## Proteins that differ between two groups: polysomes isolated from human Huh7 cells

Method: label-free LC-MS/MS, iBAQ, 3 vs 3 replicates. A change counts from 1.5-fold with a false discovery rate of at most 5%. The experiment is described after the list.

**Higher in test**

| gene | organism | factor | replicates agreeing |
| --- | --- | --- | --- |
| P03300 | Poliovirus type 1 | 450-fold | 3/3 |
| TPD52L2 | Homo sapiens | 33-fold | 3/3 |
| SRSF10 | Homo sapiens | 26-fold | 3/3 |
| DNAJC10 | Homo sapiens | 8-fold | 3/3 |
| FNDC3B | Homo sapiens | 7.9-fold | 3/3 |
| HNRNPUL2 | Homo sapiens | 7.6-fold | 3/3 |
| KPNA4 | Homo sapiens | 6.9-fold | 3/3 |
| SON | Homo sapiens | 6.8-fold | 3/3 |
| PWP2 | Homo sapiens | 6.7-fold | 3/3 |
| ADAR | Homo sapiens | 6.6-fold | 3/3 |
| TRA2B | Homo sapiens | 6.6-fold | 3/3 |
| GTF2I | Homo sapiens | 6.5-fold | 3/3 |
| H2AX/H2AC1/H2AC21 | Homo sapiens | 6.5-fold | 2/2 |
| RBM25 | Homo sapiens | 6.4-fold | 3/3 |
| BCLAF1 | Homo sapiens | 6.4-fold | 3/3 |
| TOR4A | Homo sapiens | 6.1-fold | 3/3 |
| H2AC6/H2AC25/H2AC4 | Homo sapiens | 6-fold | 3/3 |
| POLR2H | Homo sapiens | 5.9-fold | 2/2 |
| RPF2 | Homo sapiens | 5.3-fold | 3/3 |
| RALY | Homo sapiens | 5.3-fold | 3/3 |
| SNRNP40 | Homo sapiens | 5.1-fold | 3/3 |
| NHP2 | Homo sapiens | 4.9-fold | 3/3 |
| HNRNPC | Homo sapiens | 4.8-fold | 3/3 |
| PRP4K | Homo sapiens | 4.5-fold | 3/3 |
| HSPB1 | Homo sapiens | 4.5-fold | 3/3 |
| CPSF6 | Homo sapiens | 4.5-fold | 3/3 |
| PTBP2 | Homo sapiens | 4.3-fold | 3/3 |
| THOC3 | Homo sapiens | 4.1-fold | 3/3 |
| SNRPD1 | Homo sapiens | 4-fold | 3/3 |
| RBM8A | Homo sapiens | 3.9-fold | 3/3 |
| VRK2 | Homo sapiens | 3.9-fold | 3/3 |
| CYP51A1 | Homo sapiens | 3.8-fold | 3/3 |
| THRAP3 | Homo sapiens | 3.8-fold | 3/3 |
| SRRM1 | Homo sapiens | 3.7-fold | 3/3 |
| NSD2 | Homo sapiens | 3.7-fold | 3/3 |
| GOPC/MRPL47 | Homo sapiens | 3.7-fold | 3/3 |
| RRS1 | Homo sapiens | 3.6-fold | 3/3 |
| PCBP2 | Homo sapiens | 3.5-fold | 3/3 |
| MAK16 | Homo sapiens | 3.5-fold | 3/3 |
| PBXIP1 | Homo sapiens | 3.4-fold | 3/3 |
| UBA52/UBC | Homo sapiens | 3.3-fold | 3/3 |
| PIGU | Homo sapiens | 3.3-fold | 3/3 |
| DUSP9 | Homo sapiens | 3.3-fold | 3/3 |
| ELOVL1 | Homo sapiens | 3.3-fold | 3/3 |
| PDCD11 | Homo sapiens | 3.2-fold | 3/3 |
| PUM3 | Homo sapiens | 3.2-fold | 3/3 |
| ACIN1 | Homo sapiens | 3.1-fold | 3/3 |
| SRSF7 | Homo sapiens | 3-fold | 3/3 |
| GAR1 | Homo sapiens | 2.9-fold | 3/3 |
| STOM | Homo sapiens | 2.9-fold | 3/3 |
| NOP58 | Homo sapiens | 2.9-fold | 3/3 |
| NIFK | Homo sapiens | 2.9-fold | 3/3 |
| EFTUD2 | Homo sapiens | 2.7-fold | 3/3 |
| SNRNP200 | Homo sapiens | 2.7-fold | 3/3 |
| ISG20L2 | Homo sapiens | 2.7-fold | 3/3 |
| PRKCH | Homo sapiens | 2.6-fold | 3/3 |
| NIP7 | Homo sapiens | 2.6-fold | 3/3 |
| RRP7A | Homo sapiens | 2.5-fold | 3/3 |
| TM9SF4 | Homo sapiens | 2.5-fold | 3/3 |
| PRPF8 | Homo sapiens | 2.5-fold | 3/3 |
| LRRC59 | Homo sapiens | 2.5-fold | 3/3 |
| THOC1 | Homo sapiens | 2.4-fold | 3/3 |
| ILF2 | Homo sapiens | 2.4-fold | 3/3 |
| ALYREF | Homo sapiens | 2.4-fold | 3/3 |
| FKBP11 | Homo sapiens | 2.4-fold | 3/3 |
| DHX9 | Homo sapiens | 2.4-fold | 3/3 |
| CRYZ | Homo sapiens | 2.4-fold | 3/3 |
| HNRNPR | Homo sapiens | 2.3-fold | 3/3 |
| BRIX1 | Homo sapiens | 2.3-fold | 3/3 |
| PRPF6 | Homo sapiens | 2.3-fold | 3/3 |
| DKC1 | Homo sapiens | 2.3-fold | 3/3 |
| DDX50 | Homo sapiens | 2.3-fold | 3/3 |
| CYB5B | Homo sapiens | 2.3-fold | 3/3 |
| RSL1D1 | Homo sapiens | 2.3-fold | 3/3 |
| STRBP | Homo sapiens | 2.3-fold | 3/3 |
| SURF6 | Homo sapiens | 2.2-fold | 3/3 |
| ETFB | Homo sapiens | 2.2-fold | 3/3 |
| HNRNPL | Homo sapiens | 2.2-fold | 3/3 |
| DDX18 | Homo sapiens | 2.2-fold | 3/3 |
| RNPS1 | Homo sapiens | 2.2-fold | 3/3 |
| SLC3A2 | Homo sapiens | 2.2-fold | 3/3 |
| HNRNPA3 | Homo sapiens | 2.1-fold | 3/3 |
| NOLC1 | Homo sapiens | 2.1-fold | 3/3 |
| DDX23 | Homo sapiens | 2.1-fold | 3/3 |
| QARS1 | Homo sapiens | 2.1-fold | 3/3 |
| EBNA1BP2 | Homo sapiens | 2.1-fold | 3/3 |
| USP39 | Homo sapiens | 2.1-fold | 3/3 |
| GARS1 | Homo sapiens | 2.1-fold | 3/3 |
| MRTO4 | Homo sapiens | 2.1-fold | 3/3 |
| FBL | Homo sapiens | 2-fold | 3/3 |
| KNOP1 | Homo sapiens | 2-fold | 3/3 |
| CTCF | Homo sapiens | 2-fold | 3/3 |
| FTSJ3 | Homo sapiens | 2-fold | 3/3 |
| CKAP4 | Homo sapiens | 2-fold | 3/3 |
| DDX21 | Homo sapiens | 2-fold | 3/3 |
| DDX24 | Homo sapiens | 2-fold | 3/3 |
| SRSF6 | Homo sapiens | 1.9-fold | 3/3 |
| KTN1 | Homo sapiens | 1.9-fold | 3/3 |
| ESYT1 | Homo sapiens | 1.8-fold | 3/3 |
| TMPO | Homo sapiens | 1.8-fold | 3/3 |
| FDFT1 | Homo sapiens | 1.8-fold | 3/3 |
| UGT2B10/ATP5F1C | Homo sapiens | 1.7-fold | 3/3 |
| NMNAT1 | Homo sapiens | 1.7-fold | 3/3 |
| TOP1 | Homo sapiens | 1.7-fold | 3/3 |
| CDC5L | Homo sapiens | 1.7-fold | 3/3 |
| BAG2 | Homo sapiens | 1.7-fold | 3/3 |
| RBM34 | Homo sapiens | 1.7-fold | 3/3 |
| REEP6/PGAM5 | Homo sapiens | 1.7-fold | 3/3 |
| HNRNPUL1 | Homo sapiens | 1.7-fold | 3/3 |
| PWP1 | Homo sapiens | 1.6-fold | 3/3 |
| EPRS1 | Homo sapiens | 1.6-fold | 3/3 |
| CANX | Homo sapiens | 1.6-fold | 3/3 |
| NOP2 | Homo sapiens | 1.6-fold | 3/3 |
| GAPDH | Homo sapiens | 1.6-fold | 3/3 |
| H2AC7/H2AC14/H2AC12/… | Homo sapiens | 1.5-fold | 3/3 |
| ESD | Homo sapiens | 1.5-fold | 3/3 |
| MYBBP1A | Homo sapiens | 1.5-fold | 3/3 |

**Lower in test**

| symbol | factor | replicates agreeing |
| --- | --- | --- |
| VIL1 | 48-fold | 2/2 |
| RPL29 | 22-fold | 3/3 |
| FEN1 | 13-fold | 2/2 |
| SART1 | 9.8-fold | 2/2 |
| FARSA | 8.1-fold | 3/3 |
| TOP2B | 7.6-fold | 2/2 |
| FARSB | 7.5-fold | 3/3 |
| RBM14 | 7.4-fold | 3/3 |
| UPF1 | 7.1-fold | 3/3 |
| RPS15 | 6.9-fold | 3/3 |
| LIG3 | 6.8-fold | 3/3 |
| USP10 | 6.7-fold | 3/3 |
| TPM4 | 6.6-fold | 3/3 |
| CORO1C | 6.5-fold | 3/3 |
| RPS26/RPS26P11 | 6-fold | 3/3 |
| ACTR3 | 5.8-fold | 2/2 |
| EIF3B | 5.2-fold | 3/3 |
| RPS27 | 5.1-fold | 3/3 |
| RUVBL2 | 5-fold | 2/2 |
| EIF3M | 4.7-fold | 3/3 |
| G3BP1 | 4.6-fold | 3/3 |
| ACTBL2 | 4.5-fold | 3/3 |
| EIF3C/EIF3CL | 4.5-fold | 3/3 |
| ATXN2L | 4.1-fold | 2/2 |
| RTCB | 4.1-fold | 3/3 |
| RPL32 | 4.1-fold | 3/3 |
| UBAP2L | 4.1-fold | 3/3 |
| EIF3D | 4-fold | 3/3 |
| RPL26 | 3.9-fold | 3/3 |
| RPS14 | 3.9-fold | 3/3 |
| HDLBP | 3.8-fold | 3/3 |
| SRPK1 | 3.8-fold | 3/3 |
| XRN2 | 3.7-fold | 3/3 |
| EEF1G | 3.7-fold | 3/3 |
| ACTG1 | 3.6-fold | 3/3 |
| ACTB | 3.6-fold | 3/3 |
| RPS11 | 3.6-fold | 3/3 |
| RPS23 | 3.6-fold | 3/3 |
| RPL37A | 3.5-fold | 3/3 |
| RPS9 | 3.5-fold | 3/3 |
| RPL19 | 3.5-fold | 3/3 |
| RPL35A | 3.4-fold | 3/3 |
| HNRNPM | 3.3-fold | 3/3 |
| EIF4G1 | 3.2-fold | 3/3 |
| FAU | 3.2-fold | 3/3 |
| RPL13A | 3.2-fold | 3/3 |
| RPS27A | 3.2-fold | 3/3 |
| EIF3A | 3.1-fold | 3/3 |
| SERBP1 | 3.1-fold | 3/3 |
| EIF3L | 3.1-fold | 3/3 |
| MAGEB2 | 3.1-fold | 3/3 |
| YPEL5 | 3-fold | 3/3 |
| LARP4 | 3-fold | 3/3 |
| KCNJ2/PFN3 | 3-fold | 3/3 |
| PUF60 | 3-fold | 3/3 |
| FN1 | 2.9-fold | 3/3 |
| RPS16 | 2.9-fold | 3/3 |
| PA2G4 | 2.9-fold | 3/3 |
| CAPRIN1 | 2.9-fold | 3/3 |
| DDX6 | 2.9-fold | 3/3 |
| MOV10 | 2.9-fold | 3/3 |
| P4HA1 | 2.9-fold | 3/3 |
| SND1 | 2.8-fold | 3/3 |
| RPS29 | 2.8-fold | 3/3 |
| EEF1D | 2.8-fold | 3/3 |
| RPL39P5/RPL39 | 2.7-fold | 3/3 |
| LSM12 | 2.7-fold | 2/2 |
| DDX17 | 2.7-fold | 3/3 |
| YWHAE | 2.7-fold | 3/3 |
| PHB2 | 2.7-fold | 3/3 |
| RPL31 | 2.6-fold | 3/3 |
| RPS3A | 2.6-fold | 3/3 |
| PRRC2C | 2.6-fold | 3/3 |
| F7 | 2.6-fold | 3/3 |
| DHCR7 | 2.6-fold | 3/3 |
| RACK1 | 2.5-fold | 3/3 |
| RPL28 | 2.5-fold | 3/3 |
| RPL3 | 2.5-fold | 3/3 |
| RPS25 | 2.5-fold | 3/3 |
| RPS21 | 2.5-fold | 3/3 |
| KPNB1 | 2.5-fold | 2/2 |
| NXF1 | 2.5-fold | 3/3 |
| SLC39A7 | 2.4-fold | 3/3 |
| DAD1 | 2.4-fold | 2/2 |
| RPL8 | 2.4-fold | 3/3 |
| COPB2 | 2.4-fold | 3/3 |
| RPS12 | 2.4-fold | 3/3 |
| RPL22 | 2.4-fold | 3/3 |
| RPL23A | 2.3-fold | 3/3 |
| RPS18 | 2.3-fold | 3/3 |
| HNRNPDL | 2.3-fold | 3/3 |
| TRMT61A | 2.3-fold | 3/3 |
| YWHAG | 2.3-fold | 2/2 |
| PEG10 | 2.3-fold | 3/3 |
| G3BP2 | 2.3-fold | 3/3 |
| PABPC4 | 2.3-fold | 3/3 |
| RPS5 | 2.3-fold | 3/3 |
| MYL6 | 2.2-fold | 3/3 |
| RPL7 | 2.2-fold | 3/3 |
| SUB1 | 2.2-fold | 3/3 |
| RGPD3/RGPD4/RGPD8/… | 2.2-fold | 3/3 |
| RPL18A | 2.2-fold | 3/3 |
| PABPC1 | 2.2-fold | 3/3 |
| EIF5B | 2.1-fold | 3/3 |
| RPL13 | 2.1-fold | 3/3 |
| RPL10 | 2.1-fold | 3/3 |
| RPL17 | 2.1-fold | 3/3 |
| VIM | 2-fold | 3/3 |
| RPS2 | 2-fold | 3/3 |
| RPL11 | 2-fold | 3/3 |
| RPS8 | 2-fold | 3/3 |
| LARP1 | 2-fold | 3/3 |
| RPS19 | 2-fold | 3/3 |
| RPLP0/RPLP0P6 | 2-fold | 3/3 |
| LIN28B | 2-fold | 3/3 |
| RPS15A | 2-fold | 3/3 |
| ZCCHC3 | 2-fold | 3/3 |
| RPS20 | 1.9-fold | 3/3 |
| ERLIN1 | 1.9-fold | 3/3 |
| RPS3 | 1.9-fold | 3/3 |
| MMTAG2 | 1.9-fold | 3/3 |
| RPL15 | 1.9-fold | 3/3 |
| RPS6 | 1.8-fold | 3/3 |
| RPL30 | 1.8-fold | 3/3 |
| RPL23 | 1.8-fold | 3/3 |
| PARP1 | 1.8-fold | 3/3 |
| RPL24 | 1.8-fold | 3/3 |
| PGRMC2 | 1.8-fold | 2/2 |
| RPL18 | 1.7-fold | 3/3 |
| RPS28 | 1.7-fold | 3/3 |
| RPL7A | 1.7-fold | 3/3 |
| KARS1 | 1.7-fold | 3/3 |
| HIGD1A/CLEC11A | 1.7-fold | 3/3 |
| PRKDC | 1.7-fold | 3/3 |
| COPA | 1.7-fold | 3/3 |
| RPS10 | 1.7-fold | 3/3 |
| EDF1 | 1.7-fold | 3/3 |
| ELAVL1 | 1.6-fold | 3/3 |
| RPS17 | 1.6-fold | 3/3 |
| RPS13 | 1.6-fold | 3/3 |
| LYAR | 1.6-fold | 3/3 |
| RPL34 | 1.6-fold | 3/3 |
| RPL4 | 1.6-fold | 3/3 |
| DDX5 | 1.6-fold | 3/3 |
| RPL27A | 1.5-fold | 3/3 |
| EIF2S3/EIF2S3B | 1.5-fold | 3/3 |
| EEF1A1/EEF1A1P5 | 1.5-fold | 3/3 |
| L1RE1 | 1.5-fold | 3/3 |
| HNRNPAB | 1.5-fold | 3/3 |

The comparison: poliovirus (3 h) vs mock. Polysomes from human Huh7 hepatoma cells infected with poliovirus for 3 hours were compared with those from mock-infected cells. By this time poliovirus proteases have begun cleaving host translation factors such as eIF4G, diverting ribosomes from cellular mRNAs to the viral genome.

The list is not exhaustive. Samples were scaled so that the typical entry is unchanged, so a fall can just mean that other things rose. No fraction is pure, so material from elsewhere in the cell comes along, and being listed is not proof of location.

The poliovirus polyprotein is strongly gained, together with many nuclear RNA-binding and splicing proteins such as SRSF10, TRA2B, HNRNPC and HNRNPUL2, consistent with the disruption of nucleocytoplasmic transport in poliovirus infection. Stress-granule proteins (G3BP1, USP10, ATXN2L, UBAP2L), several eIF3 subunits and the RNA surveillance helicases UPF1 and MOV10 are lost. Some core ribosomal proteins also score lower; as the fraction gains many non-ribosomal proteins, part of this may reflect altered overall composition rather than loss from ribosomes.